**Glycine N-acyltransferase-like protein (LOC100517803), Sus scrofa [F1RMF6]**

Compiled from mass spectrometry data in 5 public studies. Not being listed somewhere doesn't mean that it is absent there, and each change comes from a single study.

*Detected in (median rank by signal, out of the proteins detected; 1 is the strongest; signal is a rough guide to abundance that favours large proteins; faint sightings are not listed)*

• glomerulus [#66 of 1400 (1 study)]
• kidney [#200 of 3300 (1 study)]
• liver [#820 of 5600 (1 study)]
• endometrium [#2100 of 5100 (1 study)]

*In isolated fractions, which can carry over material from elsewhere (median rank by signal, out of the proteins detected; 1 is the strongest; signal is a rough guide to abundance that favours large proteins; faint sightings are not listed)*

• kidney, cytosol [#360 of 1600 (1 study)]